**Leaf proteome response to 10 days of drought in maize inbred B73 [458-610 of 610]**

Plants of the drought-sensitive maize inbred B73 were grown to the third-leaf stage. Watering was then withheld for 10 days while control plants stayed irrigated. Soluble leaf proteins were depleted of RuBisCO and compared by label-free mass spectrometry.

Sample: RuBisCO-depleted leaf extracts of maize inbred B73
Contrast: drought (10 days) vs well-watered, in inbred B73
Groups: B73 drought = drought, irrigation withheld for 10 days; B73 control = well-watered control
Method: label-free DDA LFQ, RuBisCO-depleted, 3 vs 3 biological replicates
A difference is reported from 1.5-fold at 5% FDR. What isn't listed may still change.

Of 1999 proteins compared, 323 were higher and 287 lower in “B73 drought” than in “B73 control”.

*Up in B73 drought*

| Gene or accession | Name | Factor | Consistent replicates | q |
| --- | --- | --- | --- | --- |
| ZEAMMB73_Zm00001d005391 | Cysteine proteinases superfamily protein | 1.8x | 3/3 | 0.007 |
| BX9 | DIMBOA UDP-glucosyltransferase BX9 | 1.8x | 3/3 | 0.005 |
| LOC100192072 | Fasciclin-like arabinogalactan protein 6 | 1.8x | 3/3 | 0.03 |
| ZEAMMB73_Zm00001d019282 | Pectin lyase-like superfamily protein | 1.8x | 3/3 | 0.007 |
| AMADH1A | Aminoaldehyde dehydrogenase 1a | 1.8x | 3/3 | 0.01 |
| LOC100272718 | Clavaminate synthase-like protein | 1.8x | 3/3 | 0.02 |
| LOC100217011 | Peroxidase | 1.8x | 3/3 | 0.02 |
| C4J639 | Cysteine protease 1 | 1.8x | 3/3 | 0.007 |
| C4J411 | Imidazole glycerol phosphate synthase hisHF | 1.8x | 3/3 | 0.02 |
| ZEAMMB73_Zm00001d048616 | Vacuolar protein sorting-associated protein 2 homolog 1 | 1.8x | 3/3 | 0.01 |
| LOC100280729 | Fasciclin-like arabinogalactan protein 2 | 1.8x | 3/3 | 0.003 |
| IN2-1 | Protein IN2-1 | 1.7x | 3/3 | 0.02 |
| ZEAMMB73_Zm00001d043601 | Malic enzyme | 1.7x | 3/3 | 0.01 |
| GLN5 | Glutamine synthetase root isozyme 4 | 1.7x | 3/3 | 0.04 |
| LOC103625729 | DPP6 N-terminal domain-like protein | 1.7x | 3/3 | 0.03 |
| ZEAMMB73_Zm00001d045911 | Uncharacterized conserved protein (UCP030210) | 1.7x | 3/3 | 0.02 |
| ZEAMMB73_Zm00001d018370 | Leucine aminopeptidase 2 chloroplastic | 1.7x | 3/3 | 0.01 |
| A0A1D6LHB1 | Dirigent protein | 1.7x | 3/3 | 0.01 |
| ZEAMMB73_Zm00001d012667 | Putative serine peptidase S28 family protein | 1.7x | 3/3 | 0.02 |
| ZEAMMB73_Zm00001d048925 | Glycosyltransferase | 1.7x | 3/3 | 0.03 |
| ZEAMMB73_Zm00001d013221 | SWIb domain-containing protein | 1.7x | 3/3 | 0.03 |
| ZEAMMB73_Zm00001d019221 | Nitrile-specifier protein 1 | 1.7x | 3/3 | 0.03 |
| B4FMF7 | Aldose 1-epimerase | 1.7x | 3/3 | 0.04 |
| GST3 | Glutathione S-transferase 3 | 1.7x | 3/3 | 0.004 |
| B6THH7 | Isoamyl acetate-hydrolyzing esterase | 1.7x | 3/3 | 0.01 |
| ZEAMMB73_Zm00001d031473 | Aminoacylase-1 | 1.7x | 3/3 | 0.009 |
| LOC100285226 | 14-3-3-like protein | 1.7x | 3/3 | 0.03 |
| B4FGF5 | Hydroxyacylglutathione hydrolase cytoplasmic | 1.7x | 3/3 | 0.01 |
| FRK1 | Fructokinase-1 | 1.7x | 3/3 | 0.007 |
| ABP1 | Auxin-binding protein 1 | 1.7x | 3/3 | 0.02 |
| CCP1 | Cysteine proteinase 1 | 1.7x | 3/3 | 0.04 |
| OPR7 | 12-oxo-phytodienoic acid reductase7 | 1.7x | 3/3 | 0.03 |
| ZEAMMB73_Zm00001d012675 | Glutathione S-transferase 1 | 1.7x | 3/3 | 0.004 |
| B6SPL7 | Copper chaperone | 1.7x | 3/3 | 0.01 |
| A0A1D6GGN0 | TIP41-like family protein | 1.7x | 3/3 | 0.02 |
| ZEAMMB73_Zm00001d037858 | Protein kinase superfamily protein | 1.7x | 3/3 | 0.02 |
| ZEAMMB73_Zm00001d046322 | Putative FAD-binding Berberine family protein | 1.7x | 3/3 | 0.02 |
| ABP4/ABP5 | Auxin-binding protein 4 | 1.7x | 3/3 | 0.01 |
| LOC100284348 | Bowman-Birk type bran trypsin inhibitor | 1.7x | 3/3 | 0.006 |
| ZEAMMB73_Zm00001d021721 | V-type proton ATPase subunit H | 1.7x | 3/3 | 0.01 |
| LOC100274039 | Early nodulin-like protein 16 | 1.7x | 3/3 | 0.02 |
| LOC100283424 | Putative carboxylesterase 2 | 1.7x | 3/3 | 0.03 |
| ZEAMMB73_Zm00001d034513 | Lipid binding protein | 1.6x | 3/3 | 0.02 |
| LOC100285351 | mitochondrial import inner membrane translocase subunit TIM13 | 1.6x | 3/3 | 0.03 |
| LOC100283093 | GroES-like zinc-binding alcohol dehydrogenase family protein | 1.6x | 3/3 | 0.01 |
| LOC100285758 | Peptidylprolyl isomerase | 1.6x | 3/3 | 0.01 |
| B6SMQ5 | Triose phosphate isomerase5 | 1.6x | 3/3 | 0.03 |
| A0A1D6HBU4 | Glycerophosphodiester phosphodiesterase GDPDL3 | 1.6x | 3/3 | 0.01 |
| A0A1D6DZK9 | Adenosylmethionine aminotransferase1 | 1.6x | 3/3 | 0.02 |
| B4FT31 | Dehydroascorbate reductase like1 | 1.6x | 3/3 | 0.006 |
| PER66 | Peroxidase 66 | 1.6x | 3/3 | 0.009 |
| A0A1D6GZ86 | 3-isopropylmalate dehydratase large subunit | 1.6x | 3/3 | 0.01 |
| A0A1D6HBS0 | Ras-related protein RABB1a | 1.6x | 3/3 | 0.02 |
| LOC100280580 | Membrane steroid-binding protein 1 | 1.6x | 3/3 | 0.01 |
| ZEAMMB73_Zm00001d039865 | Triosephosphate isomerase, cytosolic | 1.6x | 3/3 | 0.004 |
| ZEAMMB73_Zm00001d016373 | Aminopeptidase | 1.6x | 3/3 | 0.005 |
| A0A1D6IBB4 | Glutathione S-transferase F9 | 1.6x | 3/3 | 0.01 |
| C0PGU8 | Glycerophosphodiester phosphodiesterase GDPDL3 | 1.6x | 3/3 | 0.01 |
| ZEAMMB73_Zm00001d035561 | Dirigent protein | 1.6x | 3/3 | 0.01 |
| C0PHR4 | Adenosylhomocysteinase | 1.6x | 3/3 | 0.03 |
| GSTF8_2 | Glutathione S-transferase | 1.6x | 3/3 | 0.04 |
| LOC103630457 | GroES-like zinc-binding alcohol dehydrogenase family protein | 1.6x | 3/3 | 0.02 |
| ZEAMMB73_Zm00001d011363 | Putative oxidoreductase, aldo/keto reductase family protein | 1.6x | 3/3 | 0.02 |
| B4G0S0 | Putative ADP-ribosylation factor GTPase-activating protein AGD11 | 1.6x | 3/3 | 0.01 |
| LOC100273479 | Peroxidase | 1.6x | 3/3 | 0.005 |
| B7ZZP2 | GTP-binding protein SAR1A | 1.6x | 3/3 | 0.01 |
| LOC100283354 | Prolyl carboxypeptidase like protein | 1.6x | 3/3 | 0.01 |
| PDI | Protein disulfide-isomerase | 1.5x | 3/3 | 0.01 |
| ZEAMMB73_Zm00001d033554 | Succinate dehydrogenase12 | 1.5x | 3/3 | 0.04 |
| LOC100501585 | Monodehydroascorbate reductase homolog1 | 1.5x | 3/3 | 0.009 |
| ZEAMMB73_Zm00001d003265 | Topoisomerase-like protein | 1.5x | 3/3 | 0.02 |
| B4FQL1 | 3-hydroxyisobutyryl-CoA hydrolase-like protein 3 mitochondrial | 1.5x | 3/3 | 0.03 |
| ZEAMMB73_Zm00001d046184 | Peroxidase | 1.5x | 3/3 | 0.02 |
| LOC100280390 | Glutathione S-transferase family protein | 1.5x | 3/3 | 0.01 |
| ZEAMMB73_Zm00001d019568 | Phosphoglucosamine mutase family protein | 1.5x | 3/3 | 0.03 |
| LOC100273952 | Xylem bark cysteine peptidase 3 | 1.5x | 3/3 | 0.02 |
| PER1 | Peroxidase 1 | 1.5x | 3/3 | 0.01 |
| LOC100274585 | Dirigent protein | 1.5x | 3/3 | 0.01 |
| IDI2 | Methylthioribose-1-phosphate isomerase | 1.5x | 3/3 | 0.03 |
| B6TIP7 | Peptidyl-prolyl cis-trans isomerase | 1.5x | 3/3 | 0.01 |
| LOC100283392 | Peroxiredoxin-2B | 1.5x | 3/3 | 0.01 |
| LOC100283201 | Minor allergen Alt a 7 | 1.5x | 3/3 | 0.03 |

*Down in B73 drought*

| Id | Protein name | Factor | Consistent replicates | q |
| --- | --- | --- | --- | --- |
| LOC100277261 | 50S ribosomal protein L12-1 | 1.8x | 3/3 | 0.02 |
| ZEAMMB73_Zm00001d049351 | Thioesterase superfamily protein | 1.8x | 3/3 | 0.02 |
| A0A1D6HT76 | Protein containing PDZ domain a K-box domain and a TPR region | 1.8x | 3/3 | 0.004 |
| C0P530 | Chaperonin 60 subunit beta 2 chloroplastic | 1.8x | 3/3 | 0.003 |
| LOC100274420 | Seed gene 3 | 1.8x | 3/3 | 0.01 |
| B4FMA8 | RNA-binding (RRM/RBD/RNP motifs) family protein | 1.8x | 3/3 | 0.02 |
| ZEAMMB73_Zm00001d031379 | Serine--glyoxylate aminotransferase | 1.8x | 3/3 | 0.008 |
| LOC100275998 | SWIB/MDM2 domain superfamily protein | 1.8x | 3/3 | 0.03 |
| ZEAMMB73_Zm00001d038579 | Phosphoglycerate kinase | 1.8x | 3/3 | 0.004 |
| ZEAMMB73_Zm00001d023699 | Glycine cleavage system H protein | 1.8x | 3/3 | 0.009 |
| ZEAMMB73_Zm00001d029495 | Uncharacterized protein | 1.8x | 3/3 | 0.05 |
| LOC103625946 | Tsr2248 protein | 1.8x | 3/3 | 0.009 |
| ZEAMMB73_Zm00001d032615 | Protein TIC110 chloroplastic | 1.8x | 3/3 | 0.01 |
| LOC100272860 | Peptidylprolyl isomerase | 1.8x | 3/3 | 0.008 |
| LOC103636567 | Chaperone protein ClpB3 chloroplastic | 1.8x | 3/3 | 0.01 |
| B4FMT8 | Tryptophan--tRNA ligase chloroplastic/mitochondrial | 1.8x | 3/3 | 0.008 |
| ZEAMMB73_Zm00001d005973 | Carboxypeptidase | 1.8x | 3/3 | 0.05 |
| B7ZZ42 | Heat shock 70 kDa protein 3 | 1.8x | 3/3 | 0.006 |
| FRK2 | Fructokinase-2 | 1.8x | 3/3 | 0.002 |
| A5GZ73 | Glucose-1-phosphate adenylyltransferase | 1.8x | 3/3 | 0.02 |
| ZEAMMB73_Zm00001d048856 | Seryl-tRNA synthetase | 1.7x | 3/3 | 0.01 |
| B4FR08 | Cysteine synthase | 1.7x | 3/3 | 0.004 |
| B4FQP4 | 4-coumarate--CoA ligase 1 | 1.7x | 3/3 | 0.03 |
| GLU2 | 4-hydroxy-7-methoxy-3-oxo-3,4-dihydro-2H-1,4-benzoxazin-2-yl glucoside beta-D-glucosidase 2, chloroplastic | 1.7x | 3/3 | 0.03 |
| LOC100277526 | Protein LHCP TRANSLOCATION DEFECT | 1.7x | 3/3 | 0.02 |
| A0A1D6P311 | Elongated mesocotyl2 | 1.7x | 3/3 | 0.01 |
| LOC100283007 | Geranylgeranyl hydrogenase1 | 1.7x | 3/3 | 0.01 |
| B6TXZ8 | Alanine aminotransferase 2 | 1.7x | 3/3 | 0.03 |
| LOC100285503 | Chlorophyll A-B binding family protein | 1.7x | 3/3 | 0.04 |
| LOC100285733 | Peptide methionine sulfoxide reductase | 1.7x | 3/3 | 0.02 |
| ZEAMMB73_Zm00001d020732 | Gibberellin receptor GID1L2 | 1.7x | 3/3 | 0.03 |
| LOC100283555 | Proline--tRNA ligase chloroplastic/mitochondrial | 1.7x | 3/3 | 0.009 |
| A0A1D6M0I9 | Carboxypeptidase | 1.7x | 3/3 | 0.05 |
| ZEAMMB73_Zm00001d023243 | 2-isopropylmalate synthase 1 chloroplastic | 1.7x | 3/3 | 0.03 |
| ZEAMMB73_Zm00001d030968 | Flowering locus K homology domain | 1.7x | 3/3 | 0.01 |
| ZEAMMB73_Zm00001d034338 | Deoxyribodipyrimidine photolyase | 1.7x | 2/2 | 0.03 |
| ZEAMMB73_Zm00001d036401 | Endoplasmin-like protein | 1.7x | 3/3 | 0.04 |
| LOC103640891 | Photosystem I reaction center subunit N | 1.7x | 3/3 | 0.009 |
| B8A367 | Cysteine synthase | 1.7x | 3/3 | 0.01 |
| ZEAMMB73_Zm00001d017330 | ATP-dependent Clp protease proteolytic subunit | 1.7x | 3/3 | 0.01 |
| LOC100273026 | Cytochrome b6-f complex iron-sulfur subunit | 1.7x | 2/2 | 0.05 |
| B4FZB8 | Signal recognition particle 54 kDa protein chloroplastic | 1.7x | 3/3 | 0.009 |
| TCTP | Translationally-controlled tumor protein homolog | 1.6x | 3/3 | 0.005 |
| B6T7J1 | DUF4057 domain-containing protein | 1.6x | 3/3 | 0.04 |
| ZEAMMB73_Zm00001d034857 | Monothiol glutaredoxin-S14 chloroplastic | 1.6x | 3/3 | 0.01 |
| LOC100384405 | Inositol-1-monophosphatase | 1.6x | 3/3 | 0.02 |
| A0A1D6N316 | Stearoyl-acyl-carrier-protein desaturase1 | 1.6x | 2/2 | 0.03 |
| B4FPG9 | Phosphoglycolate phosphatase 1A chloroplastic | 1.6x | 3/3 | 0.04 |
| ZEAMMB73_Zm00001d006311 | Nicotinate-nucleotide pyrophosphorylase [carboxylating] chloroplastic | 1.6x | 3/3 | 0.04 |
| A0A1D6EC22 | Glycine--tRNA ligase mitochondrial 1 | 1.6x | 3/3 | 0.03 |
| A0A1D6EXV7 | Eukaryotic translation initiation factor 4G | 1.6x | 3/3 | 0.03 |
| ZEAMMB73_Zm00001d018274 | Isoleucine--tRNA ligase chloroplastic/mitochondrial | 1.6x | 2/2 | 0.03 |
| ZEAMMB73_Zm00001d033666 | Putative plastid-lipid-associated protein 4 chloroplastic | 1.6x | 3/3 | 0.01 |
| ubc7 | Ubiquitin carrier protein 7 | 1.6x | 3/3 | 0.02 |
| B4F938 | Necrotic4 | 1.6x | 3/3 | 0.02 |
| B4FZN2 | NAD(P)-linked oxidoreductase superfamily protein | 1.6x | 3/3 | 0.04 |
| B4FUE0 | Obg-like ATPase 1 | 1.6x | 3/3 | 0.02 |
| LOC100286067 | Subtilisin-like protease SBT1.3 | 1.6x | 3/3 | 0.02 |
| A0A1D6FGA9 | Glutaminyl-tRNA synthetase | 1.6x | 3/3 | 0.03 |
| ZEAMMB73_Zm00001d035034 | Adenylate kinase1 | 1.6x | 3/3 | 0.01 |
| A0A1D6PID0 | Chloroplast 30S ribosomal protein S10 | 1.6x | 3/3 | 0.03 |
| A0A1D6H6Z2 | Acetyltransferase component of pyruvate dehydrogenase complex | 1.5x | 3/3 | 0.03 |
| LOC100278647 | Uncharacterized protein | 1.5x | 3/3 | 0.01 |
| K7UEH3 | RNA-binding KH domain-containing protein | 1.5x | 3/3 | 0.03 |
| LOC100273447 | Glutaredoxin-C5 chloroplastic | 1.5x | 3/3 | 0.05 |
| LOC100283751 | Thylakoid lumenal 16.5 kDa protein chloroplastic | 1.5x | 3/3 | 0.03 |
| LOC100281836 | HDDC2 protein | 1.5x | 3/3 | 0.04 |
| ZEAMMB73_Zm00001d033830 | Adenylyl cyclase-associated protein | 1.5x | 3/3 | 0.05 |
| LOC100282023 | Peptide-methionine (R)-S-oxide reductase | 1.5x | 3/3 | 0.04 |
| A0A1D6G792 | Calreticulin-3 | 1.5x | 3/3 | 0.05 |
| LOC100273340 | Glycine cleavage system H protein | 1.5x | 3/3 | 0.03 |